**Mitochondrial matrix proximity labelling with APEX2 in human HEK293 cells: streptavidin pull-down versus negative control (rows 1–260 of 520)**

APEX2 is an engineered peroxidase. Given a phenol-biotin probe and a brief pulse of hydrogen peroxide, it tags proteins within a few nanometres with biotin. Here it was fused to a mitochondrial targeting sequence so that labelling occurs inside the mitochondrial matrix of HEK293 cells. Proteins were digested, and the biotinylated peptides were captured on streptavidin beads and eluted with an acidic organo-aqueous buffer. The results were compared with a negative control processed the same way.

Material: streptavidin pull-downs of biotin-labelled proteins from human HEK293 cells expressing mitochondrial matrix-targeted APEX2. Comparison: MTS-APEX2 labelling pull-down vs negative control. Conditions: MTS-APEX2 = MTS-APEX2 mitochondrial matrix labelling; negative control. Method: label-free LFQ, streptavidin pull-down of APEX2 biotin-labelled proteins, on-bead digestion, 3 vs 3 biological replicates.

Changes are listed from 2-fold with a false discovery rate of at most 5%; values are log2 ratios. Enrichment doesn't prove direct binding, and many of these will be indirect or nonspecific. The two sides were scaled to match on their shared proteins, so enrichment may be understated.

Of 1219 proteins compared, 520 were enriched.

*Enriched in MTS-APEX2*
BCS1L – Mitochondrial chaperone BCS1: +8.2, 3/3 agree
NDUFS3 – NADH dehydrogenase [ubiquinone] iron-sulfur protein 3, mitochondrial: +7.6, 3/3 agree
ECHS1 – Enoyl-CoA hydratase, mitochondrial: +7.6, 3/3 agree
GRPEL1 – GrpE protein homolog 1, mitochondrial: +7.4, 3/3 agree
POLDIP2 – Polymerase delta-interacting protein 2: +6.9, 3/3 agree
ATP5PD – ATP synthase peripheral stalk subunit d, mitochondrial: +6.7, 3/3 agree
TFAM – Transcription factor A, mitochondrial: +6.6, 3/3 agree
MIPEP – Mitochondrial intermediate peptidase: +6.6, 3/3 agree
NDUFA5 – NADH dehydrogenase [ubiquinone] 1 alpha subcomplex subunit 5: +6.6, 3/3 agree
GLDC – Glycine dehydrogenase (decarboxylating), mitochondrial: +6.4, 3/3 agree
MRPS35 – Small ribosomal subunit protein mS35: +6.4, 3/3 agree
PNPT1 – Polyribonucleotide nucleotidyltransferase 1, mitochondrial: +6.4, 3/3 agree
GFM2 – Ribosome-releasing factor 2, mitochondrial: +6.4, 3/3 agree
CARS2 – Probable cysteine--tRNA ligase, mitochondrial: +6.3, 3/3 agree
MRPL15 – Large ribosomal subunit protein uL15m: +6.3, 3/3 agree
COX5A – Cytochrome c oxidase subunit 5A, mitochondrial: +6.3, 3/3 agree
NADK2 – NAD kinase 2, mitochondrial: +6.1, 3/3 agree
MRPS22 – Small ribosomal subunit protein mS22: +6.1, 3/3 agree
VARS2 – Valine--tRNA ligase, mitochondrial: +6.1, 3/3 agree
NDUFS2 – NADH dehydrogenase [ubiquinone] iron-sulfur protein 2, mitochondrial: +6.0, 3/3 agree
NDUFAF2 – NADH dehydrogenase [ubiquinone] 1 alpha subcomplex assembly factor 2: +5.9, 3/3 agree
POLRMT – DNA-directed RNA polymerase, mitochondrial: +5.8, 3/3 agree
IDH3G – Isocitrate dehydrogenase [NAD] subunit gamma, mitochondrial: +5.8, 3/3 agree
CHCHD3 – MICOS complex subunit MIC19: +5.8, 3/3 agree
LRPPRC – Leucine-rich PPR motif-containing protein, mitochondrial: +5.7, 3/3 agree
CLPX – ATP-dependent clpX-like chaperone, mitochondrial: +5.6, 3/3 agree
NDUFV1 – NADH dehydrogenase [ubiquinone] flavoprotein 1, mitochondrial: +5.6, 3/3 agree
VWA8 – von Willebrand factor A domain-containing protein 8: +5.6, 3/3 agree
ATP5PO – ATP synthase peripheral stalk subunit OSCP, mitochondrial: +5.5, 3/3 agree
GFM1 – Elongation factor G, mitochondrial: +5.5, 3/3 agree
MRM3 – rRNA methyltransferase 3, mitochondrial: +5.5, 3/3 agree
RPUSD3 – Mitochondrial mRNA pseudouridine synthase RPUSD3: +5.4, 3/3 agree
PPA2 – Inorganic pyrophosphatase 2, mitochondrial: +5.4, 3/3 agree
ALDH5A1 – Succinate-semialdehyde dehydrogenase, mitochondrial: +5.4, 3/3 agree
NDUFS1 – NADH-ubiquinone oxidoreductase 75 kDa subunit, mitochondrial: +5.3, 3/3 agree
ME2 – NAD-dependent malic enzyme, mitochondrial: +5.3, 3/3 agree
ETFB – Electron transfer flavoprotein subunit beta: +5.3, 3/3 agree
TIMM44 – Mitochondrial import inner membrane translocase subunit TIM44: +5.2, 3/3 agree
LAP3 – Cytosol aminopeptidase: +5.1, 3/3 agree
MTPAP – Poly(A) RNA polymerase, mitochondrial: +5.1, 3/3 agree
PMPCA – Mitochondrial-processing peptidase subunit alpha: +5.1, 3/3 agree
GPX1 – Glutathione peroxidase 1: +5.0, 3/3 agree
GARS1 – Glycine--tRNA ligase: +5.0, 3/3 agree
ALDH2 – Aldehyde dehydrogenase, mitochondrial: +5.0, 3/3 agree
MRPS30 – Large ribosomal subunit protein mL65: +5.0, 3/3 agree
ACAT1 – Acetyl-CoA acetyltransferase, mitochondrial: +5.0, 3/3 agree
MRPL28 – Large ribosomal subunit protein bL28m: +5.0, 3/3 agree
BCKDHA – 2-oxoisovalerate dehydrogenase subunit alpha, mitochondrial: +4.9, 3/3 agree
ACOT1 – Acyl-coenzyme A thioesterase 1: +4.9, 3/3 agree
MRPL12 – Large ribosomal subunit protein bL12m: +4.8, 3/3 agree
PRDX5 – Peroxiredoxin-5, mitochondrial: +4.8, 3/3 agree
ACAD9 – Complex I assembly factor ACAD9, mitochondrial: +4.8, 3/3 agree
DARS2 – Aspartate--tRNA ligase, mitochondrial: +4.8, 3/3 agree
MRPS27 – Small ribosomal subunit protein mS27: +4.7, 3/3 agree
GCDH – Glutaryl-CoA dehydrogenase, mitochondrial: +4.6, 3/3 agree
DHTKD1 – 2-oxoadipate dehydrogenase complex component E1: +4.6, 3/3 agree
IMMT – MICOS complex subunit MIC60: +4.6, 3/3 agree
AFG3L2 – Mitochondrial inner membrane m-AAA protease component AFG3L2: +4.6, 3/3 agree
NDUFAF3 – NADH dehydrogenase [ubiquinone] 1 alpha subcomplex assembly factor 3: +4.6, 3/3 agree
ACAA2 – 3-ketoacyl-CoA thiolase, mitochondrial: +4.6, 3/3 agree
DBT – Lipoamide acyltransferase component of branched-chain alpha-keto acid dehydrogenase complex, mitochondrial: +4.5, 3/3 agree
ETFA – Electron transfer flavoprotein subunit alpha, mitochondrial: +4.5, 3/3 agree
PTCD3 – Small ribosomal subunit protein mS39: +4.5, 3/3 agree
NDUFS7 – NADH dehydrogenase [ubiquinone] iron-sulfur protein 7, mitochondrial: +4.5, 3/3 agree
PRDX3 – Thioredoxin-dependent peroxide reductase, mitochondrial: +4.5, 3/3 agree
ACO2 – Aconitate hydratase, mitochondrial: +4.5, 3/3 agree
MRPL10 – Large ribosomal subunit protein uL10m: +4.5, 3/3 agree
NDUFA9 – NADH dehydrogenase [ubiquinone] 1 alpha subcomplex subunit 9, mitochondrial: +4.5, 3/3 agree
TRMT10C – tRNA methyltransferase 10 homolog C: +4.5, 3/3 agree
GRSF1 – G-rich sequence factor 1: +4.5, 3/3 agree
SARS2 – Serine--tRNA ligase, mitochondrial: +4.4, 3/3 agree
PDK1 – [Pyruvate dehydrogenase (acetyl-transferring)] kinase isozyme 1, mitochondrial: +4.4, 3/3 agree
NDUFS6 – NADH dehydrogenase [ubiquinone] iron-sulfur protein 6, mitochondrial: +4.4, 3/3 agree
MRPL45 – Large ribosomal subunit protein mL45: +4.4, 3/3 agree
OAT – Ornithine aminotransferase, mitochondrial: +4.4, 3/3 agree
GATD3 – Glutamine amidotransferase-like class 1 domain-containing protein 3, mitochondrial: +4.4, 3/3 agree
MTHFD1L – Monofunctional C1-tetrahydrofolate synthase, mitochondrial: +4.4, 3/3 agree
AARS2 – Alanine--tRNA ligase, mitochondrial: +4.3, 3/3 agree
SAMM50 – Sorting and assembly machinery component 50 homolog: +4.3, 3/3 agree
HADHA – Trifunctional enzyme subunit alpha, mitochondrial: +4.3, 3/3 agree
YARS2 – Tyrosine--tRNA ligase, mitochondrial: +4.3, 3/3 agree
DHX30 – ATP-dependent RNA helicase DHX30: +4.3, 3/3 agree
AASS – Alpha-aminoadipic semialdehyde synthase, mitochondrial: +4.2, 3/3 agree
MRPL37 – Large ribosomal subunit protein mL37: +4.2, 3/3 agree
IDH2 – Isocitrate dehydrogenase [NADP], mitochondrial: +4.2, 3/3 agree
IBA57 – Iron-sulfur cluster assembly factor IBA57, mitochondrial: +4.2, 3/3 agree
CS – Citrate synthase, mitochondrial: +4.2, 3/3 agree
PDK3 – [Pyruvate dehydrogenase (acetyl-transferring)] kinase isozyme 3, mitochondrial: +4.2, 3/3 agree
D2HGDH – D-2-hydroxyglutarate dehydrogenase, mitochondrial: +4.2, 3/3 agree
OGDH – 2-oxoglutarate dehydrogenase complex component E1: +4.1, 3/3 agree
SUCLA2 – Succinate--CoA ligase [ADP-forming] subunit beta, mitochondrial: +4.1, 3/3 agree
PARK7 – Parkinson disease protein 7: +4.1, 3/3 agree
NDUFS8 – NADH dehydrogenase [ubiquinone] iron-sulfur protein 8, mitochondrial: +4.1, 3/3 agree
ECH1 – Delta(3,5)-Delta(2,4)-dienoyl-CoA isomerase, mitochondrial: +4.1, 3/3 agree
ACSS1 – Acetyl-coenzyme A synthetase 2-like, mitochondrial: +4.1, 3/3 agree
SDHA – Succinate dehydrogenase [ubiquinone] flavoprotein subunit, mitochondrial: +4.1, 3/3 agree
TARS2 – Threonine--tRNA ligase, mitochondrial: +4.0, 3/3 agree
ALDH1B1 – Aldehyde dehydrogenase X, mitochondrial: +4.0, 3/3 agree
DLST – Dihydrolipoyllysine-residue succinyltransferase component of 2-oxoglutarate dehydrogenase complex, mitochondrial: +3.9, 3/3 agree
IDH3A – Isocitrate dehydrogenase [NAD] subunit alpha, mitochondrial: +3.9, 3/3 agree
TSFM – Elongation factor Ts, mitochondrial: +3.9, 3/3 agree
ABCB7 – Iron-sulfur clusters transporter ABCB7, mitochondrial: +3.9, 3/3 agree
RPA1 – Replication protein A 70 kDa DNA-binding subunit: +3.9, 3/3 agree
TFB1M – Dimethyladenosine transferase 1, mitochondrial: +3.8, 3/3 agree
DLAT – Dihydrolipoyllysine-residue acetyltransferase component of pyruvate dehydrogenase complex, mitochondrial: +3.8, 3/3 agree
ACSF3 – Malonate--CoA ligase ACSF3, mitochondrial: +3.8, 3/3 agree
HDHD5 – Haloacid dehalogenase-like hydrolase domain-containing 5: +3.8, 3/3 agree
UQCRFS1/UQCRFS1P1 – Cytochrome b-c1 complex subunit Rieske, mitochondrial: +3.7, 3/3 agree
NDUFA10 – NADH dehydrogenase [ubiquinone] 1 alpha subcomplex subunit 10, mitochondrial: +3.6, 3/3 agree
AK4 – Adenylate kinase 4, mitochondrial: +3.6, 3/3 agree
FARS2 – Phenylalanine--tRNA ligase, mitochondrial: +3.6, 3/3 agree
LARS2 – Leucine--tRNA ligase, mitochondrial: +3.6, 3/3 agree
MRPS5 – Small ribosomal subunit protein uS5m: +3.6, 3/3 agree
IDH3B – Isocitrate dehydrogenase [NAD] subunit beta, mitochondrial: +3.6, 3/3 agree
ACADSB – Short/branched chain specific acyl-CoA dehydrogenase, mitochondrial: +3.6, 3/3 agree
LONP1 – Lon protease homolog, mitochondrial: +3.5, 3/3 agree
IARS2 – Isoleucine--tRNA ligase, mitochondrial: +3.5, 3/3 agree
MRPL40 – Large ribosomal subunit protein mL40: +3.5, 3/3 agree
HSPE1 – 10 kDa heat shock protein, mitochondrial: +3.5, 3/3 agree
PDHA1 – Pyruvate dehydrogenase E1 component subunit alpha, somatic form, mitochondrial: +3.4, 3/3 agree
COQ8A – Atypical kinase COQ8A, mitochondrial: +3.4, 3/3 agree
NIPSNAP1 – Protein NipSnap homolog 1: +3.4, 3/3 agree
ACOT9 – Acyl-coenzyme A thioesterase 9, mitochondrial: +3.4, 3/3 agree
ALDH7A1 – Alpha-aminoadipic semialdehyde dehydrogenase: +3.3, 3/3 agree
HARS2 – Histidine--tRNA ligase, mitochondrial: +3.3, 3/3 agree
NDUFA13 – NADH dehydrogenase [ubiquinone] 1 alpha subcomplex subunit 13: +3.3, 3/3 agree
PYCR2 – Pyrroline-5-carboxylate reductase 2: +3.3, 3/3 agree
NSUN4 – 5-cytosine rRNA methyltransferase NSUN4: +3.3, 3/3 agree
STOML2 – Stomatin-like protein 2, mitochondrial: +3.3, 3/3 agree
NNT – NAD(P) transhydrogenase, mitochondrial: +3.3, 3/3 agree

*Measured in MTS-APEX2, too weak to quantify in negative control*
PITRM1 – Presequence protease, mitochondrial: 3/3 replicates
GLS – Glutaminase kidney isoform, mitochondrial: 3/3 replicates
MRPS9 – Small ribosomal subunit protein uS9m: 3/3 replicates
SLIRP – SRA stem-loop-interacting RNA-binding protein, mitochondrial: 3/3 replicates
ATP5PB – ATP synthase peripheral stalk subunit b, mitochondrial: 3/3 replicates
NME4 – Nucleoside diphosphate kinase, mitochondrial: 3/3 replicates
MRPL46 – Large ribosomal subunit protein mL46: 3/3 replicates
MRPS34 – Small ribosomal subunit protein mS34: 3/3 replicates
DAP3 – Small ribosomal subunit protein mS29: 3/3 replicates
SDHB – Succinate dehydrogenase [ubiquinone] iron-sulfur subunit, mitochondrial: 3/3 replicates
COQ8B – Atypical kinase COQ8B, mitochondrial: 3/3 replicates
LYRM7 – Complex III assembly factor LYRM7: 3/3 replicates
NDUFV2 – NADH dehydrogenase [ubiquinone] flavoprotein 2, mitochondrial: 3/3 replicates
MRPL4 – Large ribosomal subunit protein uL4m: 3/3 replicates
NFS1 – Cysteine desulfurase: 3/3 replicates
NDUFA6 – NADH dehydrogenase [ubiquinone] 1 alpha subcomplex subunit 6: 3/3 replicates
MRPL3 – Large ribosomal subunit protein uL3m: 3/3 replicates
MRPL23 – Large ribosomal subunit protein uL23m: 3/3 replicates
PUS1 – Pseudouridylate synthase 1 homolog: 3/3 replicates
GLRX5 – Glutaredoxin-related protein 5, mitochondrial: 3/3 replicates
GADD45GIP1 – Large ribosomal subunit protein mL64: 3/3 replicates
MRPL39 – Large ribosomal subunit protein mL39: 3/3 replicates
NDUFA7 – NADH dehydrogenase [ubiquinone] 1 alpha subcomplex subunit 7: 3/3 replicates
KGD4 – Alpha-ketoglutarate dehydrogenase component 4: 3/3 replicates
MRPS18B – Small ribosomal subunit protein mS40: 3/3 replicates
MRPL44 – Large ribosomal subunit protein mL44: 3/3 replicates
MRPL49 – Large ribosomal subunit protein mL49: 3/3 replicates
AK3 – GTP:AMP phosphotransferase AK3, mitochondrial: 3/3 replicates
MRPL38 – Large ribosomal subunit protein mL38: 3/3 replicates
NDUFA12 – NADH dehydrogenase [ubiquinone] 1 alpha subcomplex subunit 12: 3/3 replicates
ETHE1 – Persulfide dioxygenase ETHE1, mitochondrial: 3/3 replicates
POLG – DNA polymerase subunit gamma-1: 3/3 replicates
MTNAP1 – Mitochondrial nucleoid-associated protein 1: 3/3 replicates
SUPV3L1 – ATP-dependent RNA helicase SUPV3L1, mitochondrial: 3/3 replicates
MRPL9 – Large ribosomal subunit protein bL9m: 3/3 replicates
PDPR – Pyruvate dehydrogenase phosphatase regulatory subunit, mitochondrial: 3/3 replicates
CDK5RAP1 – Mitochondrial tRNA methylthiotransferase CDK5RAP1: 3/3 replicates
MRPL2 – Large ribosomal subunit protein uL2m: 3/3 replicates
MRPL50 – Large ribosomal subunit protein mL50: 3/3 replicates
NDUFA2 – NADH dehydrogenase [ubiquinone] 1 alpha subcomplex subunit 2: 3/3 replicates
CHCHD6 – MICOS complex subunit MIC25: 3/3 replicates
MRPL41 – Large ribosomal subunit protein mL41: 3/3 replicates
NOA1 – Nitric oxide-associated protein 1: 3/3 replicates
TRUB1 – Pseudouridylate synthase TRUB1: 3/3 replicates
MRPL58 – Large ribosomal subunit protein mL62: 3/3 replicates
COX4I1 – Cytochrome c oxidase subunit 4 isoform 1, mitochondrial: 3/3 replicates
MRPL1 – Large ribosomal subunit protein uL1m: 3/3 replicates
TMLHE – Trimethyllysine dioxygenase, mitochondrial: 3/3 replicates
NT5DC2 – 5'-nucleotidase domain-containing protein 2: 3/3 replicates
GRPEL2 – GrpE protein homolog 2, mitochondrial: 3/3 replicates
ERAL1 – GTPase Era, mitochondrial: 3/3 replicates
MTIF2 – Translation initiation factor IF-2, mitochondrial: 3/3 replicates
IVD – Isovaleryl-CoA dehydrogenase, mitochondrial: 3/3 replicates
NLN – Neurolysin, mitochondrial: 3/3 replicates
ISCU – Iron-sulfur cluster assembly enzyme ISCU: 3/3 replicates
TRMT11 – tRNA (guanine(10)-N(2))-methyltransferase TRMT11: 3/3 replicates
FASTKD2 – FAST kinase domain-containing protein 2, mitochondrial: 3/3 replicates
MRPS6 – Small ribosomal subunit protein bS6m: 3/3 replicates
FASTKD5 – FAST kinase domain-containing protein 5, mitochondrial: 3/3 replicates
COQ3 – Ubiquinone biosynthesis O-methyltransferase, mitochondrial: 3/3 replicates
MTRF1 – Peptide chain release factor 1, mitochondrial: 3/3 replicates
ELAC2 – Zinc phosphodiesterase ELAC protein 2: 3/3 replicates
FAM162A – Protein FAM162A: 3/3 replicates
CRAT – Carnitine O-acetyltransferase: 3/3 replicates
MRPS2 – Small ribosomal subunit protein uS2m: 3/3 replicates
MRPL20 – Large ribosomal subunit protein bL20m: 3/3 replicates
ATPAF1 – ATP synthase mitochondrial F1 complex assembly factor 1: 3/3 replicates
ACAD10 – Acyl-CoA dehydrogenase family member 10: 3/3 replicates
MRPL13 – Large ribosomal subunit protein uL13m: 3/3 replicates
RARS2 – Probable arginine--tRNA ligase, mitochondrial: 3/3 replicates
MRPL22 – Large ribosomal subunit protein uL22m: 3/3 replicates
MRPL43 – Large ribosomal subunit protein mL43: 3/3 replicates
MRPS26 – Small ribosomal subunit protein mS26: 3/3 replicates
MECR – Enoyl-[acyl-carrier-protein] reductase, mitochondrial: 3/3 replicates
MCAT – Malonyl-CoA-acyl carrier protein transacylase, mitochondrial: 3/3 replicates
PPOX – Protoporphyrinogen oxidase: 3/3 replicates
NLRX1 – NLR family member X1: 3/3 replicates
MRPS18A – Large ribosomal subunit protein mL66: 3/3 replicates
HERC2 – E3 ubiquitin-protein ligase HERC2: 3/3 replicates
METTL15 – 12S rRNA N(4)-cytidine methyltransferase METTL15: 3/3 replicates
PREPL – Prolyl endopeptidase-like: 3/3 replicates
GPT2 – Alanine aminotransferase 2: 3/3 replicates
SIRT5 – NAD-dependent protein deacylase sirtuin-5, mitochondrial: 3/3 replicates
DGLUCY – D-glutamate cyclase, mitochondrial: 3/3 replicates
GUF1 – Translation factor GUF1, mitochondrial: 3/3 replicates
MRPL17 – Large ribosomal subunit protein bL17m: 3/3 replicates
ATP5F1D – ATP synthase F(1) complex subunit delta, mitochondrial: 3/3 replicates
OXA1L – Mitochondrial inner membrane protein OXA1L: 3/3 replicates
ATP5PF – ATP synthase peripheral stalk subunit F6, mitochondrial: 3/3 replicates
MRPL27 – Large ribosomal subunit protein bL27m: 3/3 replicates
MRPS24 – Small ribosomal subunit protein uS3m: 3/3 replicates
NDUFB9 – NADH dehydrogenase [ubiquinone] 1 beta subcomplex subunit 9: 3/3 replicates
MSRB2 – Methionine-R-sulfoxide reductase B2, mitochondrial: 3/3 replicates
SLC30A9 – Proton-coupled zinc antiporter SLC30A9, mitochondrial: 3/3 replicates
NDUFAF1 – Complex I intermediate-associated protein 30, mitochondrial: 3/3 replicates
MRPL57 – Large ribosomal subunit protein mL63: 3/3 replicates
MRPS16 – Small ribosomal subunit protein bS16m: 3/3 replicates
SUCLG2 – Succinate--CoA ligase [GDP-forming] subunit beta, mitochondrial: 3/3 replicates
ALAS1 – 5-aminolevulinate synthase, non-specific, mitochondrial: 3/3 replicates
ATP5ME – ATP synthase F(0) complex subunit e, mitochondrial: 3/3 replicates
PTCD1 – Pentatricopeptide repeat-containing protein 1, mitochondrial: 3/3 replicates
MTO1 – 5-taurinomethyluridine-[tRNA] synthase subunit MTO1, mitochondrial: 3/3 replicates
MRPL32 – Large ribosomal subunit protein bL32m: 3/3 replicates
QRSL1 – Glutamyl-tRNA(Gln) amidotransferase subunit A, mitochondrial: 3/3 replicates
MRPL18 – Large ribosomal subunit protein uL18m: 3/3 replicates
TFB2M – Dimethyladenosine transferase 2, mitochondrial: 3/3 replicates
ECSIT – Evolutionarily conserved signaling intermediate in Toll pathway, mitochondrial: 3/3 replicates
SDHAF2 – Succinate dehydrogenase assembly factor 2, mitochondrial: 3/3 replicates
TRMT1 – tRNA (guanine(26)-N(2))-dimethyltransferase: 3/3 replicates
CYC1 – Cytochrome c1, heme protein, mitochondrial: 3/3 replicates
TAMM41 – Phosphatidate cytidylyltransferase, mitochondrial: 3/3 replicates
TRNT1 – CCA tRNA nucleotidyltransferase 1, mitochondrial: 3/3 replicates
RBFA – Putative ribosome-binding factor A, mitochondrial: 3/3 replicates
ECHDC1 – Ethylmalonyl-CoA decarboxylase: 3/3 replicates
MRPS25 – Small ribosomal subunit protein mS25: 3/3 replicates
FOXRED1 – FAD-dependent oxidoreductase domain-containing protein 1: 3/3 replicates
XPNPEP3 – Xaa-Pro aminopeptidase 3: 3/3 replicates
ADPRS – ADP-ribosylhydrolase ARH3: 3/3 replicates
ALDH6A1 – Methylmalonate-semialdehyde/malonate-semialdehyde dehydrogenase [acylating], mitochondrial: 3/3 replicates
PNPLA8 – Calcium-independent phospholipase A2-gamma: 3/3 replicates
TIMMDC1 – Complex I assembly factor TIMMDC1, mitochondrial: 3/3 replicates
NDUFS4 – NADH dehydrogenase [ubiquinone] iron-sulfur protein 4, mitochondrial: 3/3 replicates
HIBCH – 3-hydroxyisobutyryl-CoA hydrolase, mitochondrial: 3/3 replicates
TRIT1 – tRNA dimethylallyltransferase: 3/3 replicates
MRPL55 – Large ribosomal subunit protein mL55: 3/3 replicates
PNPO – Pyridoxine-5'-phosphate oxidase: 3/3 replicates
TWNK – Twinkle mtDNA helicase: 3/3 replicates
FDX2 – Ferredoxin-2, mitochondrial: 3/3 replicates
DUS2 – tRNA-dihydrouridine(20) synthase [NAD(P)+]-like: 3/3 replicates
SCO1 – Protein SCO1 homolog, mitochondrial: 3/3 replicates

The most enriched proteins are almost all matrix-resident or matrix-facing. They include complex I subunits (NDUFS2, NDUFS3, NDUFV1), mitochondrial ribosomal proteins and translation factors, the mitochondrial transcription machinery (TFAM, POLRMT) and mitochondrial tRNA ligases. Enrichment reflects proximity to the matrix-targeted enzyme and capture on the beads, not abundance in the cell.